# Bos taurus SVIL, Supervillin

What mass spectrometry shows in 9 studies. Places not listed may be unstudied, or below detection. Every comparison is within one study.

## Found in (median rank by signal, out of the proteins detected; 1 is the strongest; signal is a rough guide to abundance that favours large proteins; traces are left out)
- testis	#220 of 4400 (1 study)
- 4-6 cell embryo	#360 of 1600 (1 study)
- embryo	#450 of 1700 (1 study)
- skeletal muscle	#350 of 940 (1 study)
- 8-12 cell embryo	#520 of 1600 (1 study)
- milk somatic cells	#620 of 1500 (1 study)
- oocytes	#500 of 840 (1 study)
- arcuate nucleus	#2000 of 4300 (1 study)

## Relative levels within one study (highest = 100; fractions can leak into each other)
- oviduct decellularized extracellular matrix 100, ovarian medulla decellularized extracellular matrix 36, ovarian cortex decellularized extracellular matrix 23

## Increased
- conventional differentiation medium vs undifferentiated myoblasts in myoblast medium [primary bovine myoblast lines derived from skeletal muscle and expanded in culture]: 2.2-fold (n=2)

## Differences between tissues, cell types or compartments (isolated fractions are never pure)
- endometrium vs oviduct [Bos taurus decellularized extracellular matrix]: 7.5-fold lower (n=10)